Bos taurus Transmembrane protein 109 (TMEM109)

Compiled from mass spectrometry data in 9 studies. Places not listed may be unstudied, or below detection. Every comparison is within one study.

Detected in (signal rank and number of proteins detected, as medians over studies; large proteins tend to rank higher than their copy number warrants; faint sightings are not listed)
- skeletal muscle; rank 550 of 940 (1 study)
- testis; rank 1300 of 4400 (1 study)
- MDBK cells (Bos taurus with Caprine alphaherpesvirus 1); rank 1400 of 3100 (1 study)
- endometrial epithelial cells; rank 1100 of 1700 (1 study)
- MDBK cells; rank 1500 of 3100 (1 study)
- kidney; rank 2100 of 5200 (1 study)
- anterior pituitary; rank 2000 of 3800 (1 study)
- myoblasts; rank 3100 of 4800 (1 study)

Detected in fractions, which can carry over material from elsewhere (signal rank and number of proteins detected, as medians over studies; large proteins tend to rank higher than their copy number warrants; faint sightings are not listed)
- heart, mitochondria; rank 380 of 3500 (1 study)
- rod outer segments, membranes; rank 590 of 2900 (1 study)

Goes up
- primary bovine myoblast lines derived from skeletal muscle and expanded in culture | conventional differentiation medium vs undifferentiated myoblasts in myoblast medium | 1.4× (n=2)